== Polar metabolites in blood plasma from healthy human adults (HILIC LC-MS, positive mode) ==

EDTA plasma from healthy adult volunteers, who served as controls in a study of Friedreich's ataxia, was extracted with methanol. A targeted panel of polar metabolites was measured by hydrophilic-interaction chromatography and Orbitrap mass spectrometry in positive ion mode.

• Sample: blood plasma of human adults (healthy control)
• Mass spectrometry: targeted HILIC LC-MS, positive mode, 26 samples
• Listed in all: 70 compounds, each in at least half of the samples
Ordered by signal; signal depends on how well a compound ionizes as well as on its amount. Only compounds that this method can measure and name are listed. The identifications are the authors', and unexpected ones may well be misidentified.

Histidine; Phenylalanine; Choline; Betaine; CAR 2:0; Carnitine; Bilirubin; Proline.
Arginine; CAR 10:0; Tyrosine; 1-Methylhistidine; CAR 3:0; Adenine; CAR 4:0; Creatinine.
Leucine; Valine; Hypoxanthine; 5-Aminovaleric acid betaine; beta-Homoproline; CAR 12:0; Biliverdin; Methionine.
Creatine; CAR 5:0; Citrulline; Urea; Serine; Pipecolic acid; Threonine; CAR 16:0.
Isoleucine; Taurine; Theophylline; CAR 14:0; Benzoic acid; N6,N6,N6-Trimethyllysine; Homoarginine; Glycine.
Thymine; 2-Aminoisobutyric acid; Alanine betaine; Histamine; Glutamine; Uracil; Dimethylglycine; CAR 8:0.
Ornithine; Trigonelline; Glutamic acid; Pyroglutamic acid; trans-4-Hydroxyproline; Ethanolamine; Paraxanthine: found in 25 of 26; 1-Methylnicotinamide.
CAR 6:0; Kynurenic acid; Cytosine; Indole; Urocanic acid; 1-Methyladenosine; Hippuric acid; Nicotinamide.
Putrescine; N6-Acetyllysine; N-Acetyllysine; Quinaldic acid; Guanidoacetic acid; Acetoacetic acid.

Amino acids, choline, betaine, free carnitine and a ladder of short- and medium-chain acylcarnitines lead the list, as expected for plasma, and heme breakdown products such as bilirubin and biliverdin are also detected. Theophylline and paraxanthine are caffeine metabolites and reflect diet.